== LOC770025 – Large ribosomal subunit protein uL22 in Gallus gallus ==

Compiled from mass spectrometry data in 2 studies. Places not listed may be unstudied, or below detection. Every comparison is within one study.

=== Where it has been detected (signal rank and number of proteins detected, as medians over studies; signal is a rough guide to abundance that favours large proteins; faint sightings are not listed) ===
* DT40 cells	rank 150 of 6100 (1 study)
* skeletal muscle	rank 210 of 1000 (1 study)
* liver	rank 260 of 1200 (1 study)